# Mus musculus Magoh (Protein mago nashi homolog)

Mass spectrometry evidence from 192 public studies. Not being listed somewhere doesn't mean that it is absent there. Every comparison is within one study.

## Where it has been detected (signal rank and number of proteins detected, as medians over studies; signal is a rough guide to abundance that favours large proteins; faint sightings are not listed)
  lung adenocarcinoma cells  rank 380 of 5500 (1 study)
  rod photoreceptors  rank 170 of 1100 (1 study)
  neuroblastoma tumor  rank 500 of 8200 (2 studies, 400 to 600)
  CD8+ T cells  rank 510 of 7100 (5 studies, 310 to 770)
  thymus  rank 540 of 7900 (2 studies, 520 to 560)
  hematopoietic progenitor cells  rank 500 of 6600 (1 study)
  testis  rank 580 of 8400 (3 studies, 490 to 670)
  Hoxb8-FL cells  rank 360 of 2600 (1 study)
  Hepa 1-6 cells  rank 640 of 7800 (1 study)
  forebrain  rank 660 of 7600 (1 study)
  T cells  rank 570 of 4500 (2 studies, 480 to 660)
  embryonic stem cells  rank 620 of 5300 (10 studies, middle half 590 to 850)
  tenocytes  rank 720 of 6200 (1 study)
  Paneth cells  rank 630 of 4600 (1 study)
  hematopoietic stem cells  rank 670 of 5100 (2 studies, 460 to 880)
  pancreatic cancer cells  rank 790 of 7100 (1 study)
  Paneth cells (Mus musculus with Salmonella enterica)  rank 650 of 4600 (1 study)
  BMA3.1A7 cells  rank 720 of 5500 (1 study)
  cone photoreceptors  rank 330 of 1100 (1 study)
  head  rank 770 of 5800 (1 study)
  gastruloids  rank 730 of 5000 (1 study)
  IMG microglial cells  rank 920 of 7700 (2 studies, 520 to 1300)
  cytotoxic T cells  rank 860 of 6800 (3 studies, 840 to 960)
  fibroblasts  rank 850 of 6400 (2 studies, 830 to 880)
  AML12 cells  rank 690 of 4100 (3 studies, 490 to 1300)
  ovary  rank 900 of 6900 (2 studies, 420 to 1400)
  Th2 cells  rank 910 of 7100 (1 study)
  T-cell blasts  rank 700 of 4100 (1 study)
  spinal cord macrophages  rank 1000 of 8400 (1 study)
  gonadal white adipocytes  rank 960 of 7600 (1 study)
  J774A.1 cells  rank 850 of 5900 (1 study)
  pancreatic cancer organoids  rank 800 of 5100 (1 study)
  RAW264.7 cells  rank 870 of 5300 (3 studies, 680 to 1000)
  morula  rank 780 of 4300 (2 studies, 480 to 1100)
  LM3 cells  rank 910 of 5800 (1 study)
  activated B cells  rank 1100 of 7800 (2 studies, 750 to 1400)
  kidney tubules  rank 940 of 6100 (2 studies, 900 to 980)
  Y1 cells  rank 710 of 3400 (1 study)
  microglia  rank 990 of 6700 (4 studies, 410 to 1800)
  B cells  rank 870 of 5000 (2 studies, 730 to 1000)
  glomeruli  rank 1300 of 9700 (1 study)
  Th17 cells  rank 920 of 4600 (2 studies, 720 to 1100)
  neocortex  rank 1000 of 5100 (1 study)
  cortical neurons  rank 1100 of 5500 (3 studies, 790 to 1300)
  Pfa1 embryonic fibroblasts  rank 640 of 1900 (1 study)
  B16 cells  rank 1100 of 5600 (1 study)
  immortalized bone marrow-derived macrophages  rank 1100 of 5400 (2 studies, 930 to 1200)
  colon epithelium (Mus musculus with Citrobacter rodentium)  rank 1200 of 6300 (1 study)
  GT1-7 cells  rank 920 of 3700 (1 study)
  blastocyst  rank 1100 of 5200 (2 studies, 780 to 1400)
  LLC cells  rank 1200 of 5500 (1 study)
  kidney glomerulus  rank 1500 of 8800 (1 study)
  BV-2 cells  rank 1300 of 6100 (2 studies, 1000 to 1500)
  CGR8 cells  rank 1300 of 6000 (1 study)
  bone marrow-derived macrophages  rank 1300 of 6200 (5 studies, 870 to 1400)
  retina  rank 1000 of 3800 (6 studies, 330 to 1700)
  colon epithelial cells  rank 1300 of 6200 (2 studies, 950 to 1700)
  gastric epithelial cells  rank 1200 of 4400 (1 study)
  immortalized macrophages  rank 1300 of 4900 (1 study)
  embryo  rank 1400 of 5400 (2 studies, 760 to 1900)
  embryonic fibroblasts  rank 1300 of 4700 (9 studies, middle half 800 to 1600)
  lens  rank 1100 of 3100 (2 studies, 940 to 1200)
  dorsal root ganglion  rank 1700 of 7600 (2 studies, 1000 to 2400)
  colon  rank 2000 of 9400 (2 studies, 1700 to 2200)
  NIH-3T3 cells  rank 1300 of 4300 (3 studies, 1200 to 2900)
  superior mesenteric artery  rank 1000 of 2400 (1 study)
  alveolar type 2 cells  rank 1300 of 3700 (1 study)
  peripheral nerve  rank 1100 of 2900 (1 study)
  thoracic aorta  rank 1900 of 7900 (1 study)
  brainstem  rank 1500 of 5000 (2 studies, 1000 to 2000)
  pancreas  rank 1900 of 7400 (2 studies)
  lung tumor-derived cells  rank 920 of 1800 (1 study)
  kidney (Mus musculus with Mouse kidney parvovirus)  rank 1000 of 2100 (1 study)
  lineage-negative bone marrow cells  rank 1400 of 4000 (1 study)
  preosteoclasts  rank 1700 of 5600 (1 study)
  late 2-cell embryo  rank 1700 of 5200 (2 studies, 1500 to 1800)
  hepatoma cells  rank 2200 of 8600 (1 study)
  colon (Mus musculus with Citrobacter rodentium)  rank 1700 of 4700 (1 study)
  cortical thymic epithelial cells  rank 1400 of 2900 (1 study)
  podocytes  rank 2200 of 7400 (1 study)
  kidney  rank 2000 of 6000 (9 studies, middle half 1500 to 2500)
  sciatic nerve  rank 1800 of 4500 (3 studies, 1000 to 2700)
  C2C12 myotubes  rank 1400 of 2400 (1 study)
  cardiomyocytes  rank 2200 of 5800 (2 studies, 2000 to 2300)
  Neuro-2a cells  rank 1700 of 3500 (1 study)
  skeletal muscle  rank 2300 of 5700 (2 studies, 1700 to 2900)
  late 1-cell embryo  rank 2300 of 5200 (2 studies, 2000 to 2600)
  liver  rank 2400 of 5400 (23 studies, middle half 1800 to 2700)
  pulmonary artery smooth muscle cells  rank 1500 of 2200 (1 study)
  heart left ventricle  rank 2400 of 5100 (2 studies)
  MII oocytes  rank 2400 of 5200 (2 studies, 1900 to 3000)
  striatum  rank 3000 of 7800 (3 studies, 2700 to 3800)
  soleus muscle  rank 2200 of 4200 (1 study)
  brown adipose tissue  rank 2600 of 5400 (2 studies, 2500 to 2800)
  heart  rank 2300 of 3900 (4 studies, 870 to 2900)
  spinal cord  rank 2800 of 5300 (2 studies, 1000 to 4500)
  left atrium  rank 2900 of 5300 (2 studies, 2800 to 3000)
  right atrium  rank 3000 of 5500 (2 studies, 3000 to 3100)
  left ventricle  rank 2900 of 4800 (2 studies, 2800 to 3000)
  glomerulus  rank 3500 of 6300 (1 study)
  right ventricle  rank 3100 of 5100 (1 study)
  nucleus accumbens  rank 3700 of 5400 (1 study)

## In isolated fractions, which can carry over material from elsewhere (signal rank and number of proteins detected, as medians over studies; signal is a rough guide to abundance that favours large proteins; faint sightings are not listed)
  3T3-J2 fibroblasts, culture medium  rank 82 of 1100 (1 study)
  liver, pericentric heterochromatin  rank 120 of 2100 (1 study)
  brain microvessels, microvascular fragments  rank 330 of 9100 (1 study)
  stem cells, chromatin  rank 250 of 4300 (1 study)
  liver, nucleus  rank 200 of 2800 (1 study)
  brain, nucleus  rank 230 of 3100 (1 study)
  brain, pericentric heterochromatin  rank 350 of 2800 (1 study)
  embryonic stem cells, nucleus  rank 530 of 5400 (2 studies, 420 to 630)
  embryonic stem cells, chromatin  rank 780 of 7900 (1 study)
  neocortex, polysomes  rank 400 of 2000 (1 study)
  bone marrow neutrophils, neutrophil extracellular traps (Mus musculus with SFTS virus)  rank 610 of 4200 (1 study)
  bone marrow neutrophils, neutrophil extracellular traps  rank 660 of 4600 (1 study)
  pancreas, soluble fraction  rank 800 of 4000 (1 study)
  bone marrow, cytoplasm  rank 1200 of 7300 (1 study)
  neocortex, 80S ribosomes  rank 670 of 2200 (1 study)
  T-cell blasts, T-cell immunological synaptosomes  rank 850 of 3300 (1 study)
  T-cell blasts, exosomes  rank 830 of 3100 (1 study)
  bone marrow, membranes  rank 1600 of 8500 (1 study)
  gonadal white adipocytes, culture medium  rank 2000 of 6900 (1 study)

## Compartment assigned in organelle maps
  nucleus, non-chromatin  E14TG2a cells
  nucleus  liver

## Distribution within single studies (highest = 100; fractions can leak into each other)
  blastocyst 100, morula 71, 8-cell embryo 56, 4-cell embryo 47, down to late 1-cell embryo 31
  fractions of neural stem cells: nucleus 100, cytosol 27, whole 21
  fractions of 4T1 cells: blebbisomes 100, small extracellular vesicles 89, large extracellular vesicles 72, 2800 g pellet 66, down to motile vesicles 35

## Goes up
  low-quality vs standard-quality feeder layer, medium at 16 h — conditioned medium of lethally irradiated mouse 3T3-J2 fibroblast feeder cells — 1.7x (n=3)
  96 h vs 0 h — mouse embryonic stem cell-derived gastruloids — 1.5x (n=3)
  120 h vs 0 h — mouse embryonic stem cell-derived gastruloids — 1.6x (n=3)
  Pkp2 conditional knockout vs control — right ventricle of mice — 1.7x (n=5)

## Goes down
  Ctu1 knockout vs control, both with 50 nM rapamycin — mouse EPP2 pancreatic cancer cells with doxycycline-induced Cas9 — 1.8x (n=5)
  Elp3 knockout vs control, both with 50 nM rapamycin — mouse EPP2 pancreatic cancer cells with doxycycline-induced Cas9 — 2x (n=5)
  50 nM rapamycin (40 h) vs DMSO in Ctu1 knockout cells — mouse EPP2 pancreatic cancer cells with doxycycline-induced Cas9 — 1.6x (n=5)
  50 nM rapamycin (40 h) vs DMSO in Elp3 knockout cells — mouse EPP2 pancreatic cancer cells with doxycycline-induced Cas9 — 1.6x (n=5)
  postnatal day 5 vs day 2 — oocytes isolated from mouse ovaries — 1.6x (n=6)
  postnatal day 15 vs day 10 — oocytes isolated from mouse ovaries — 2.1x (n=6)
  DMXAA (4 h) vs DMSO — serum-free conditioned medium of mouse RAW264.7 macrophage cells — 2.1x (n=3)

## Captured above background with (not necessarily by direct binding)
  wild-type SFPQ pull-down vs empty vector — co-immunoprecipitations from mouse N2A cells expressing HA-tagged human SFPQ variants or empty vector — 2.7x (n=4)
  altSFPQ pull-down vs empty vector — co-immunoprecipitations from mouse N2A cells expressing HA-tagged human SFPQ variants or empty vector — 2.2x (n=4)

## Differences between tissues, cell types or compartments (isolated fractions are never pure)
  MoVes vs small EVs — extracellular vesicles from mouse 4T1 breast cancer cells — 2x lower (n=3)
  MoVes vs large EVs — extracellular vesicles from mouse 4T1 breast cancer cells — 2.1x lower (n=3)
  Lgr5-high cells vs Lgr5-low cells — Mus musculus — 2.8x higher (n=12)
  nucleus vs whole cell input — mouse neural stem cells — 4.8x higher (n=4)
  nucleus vs cytosol — mouse neural stem cells — 3.2x higher (n=4)
  TIS vs parental cell lysate — Mus musculus T-cell blasts — 1.8x lower (n=3)
  exosomes vs parental cell lysate — Mus musculus T-cell blasts — 3.4x lower (n=3)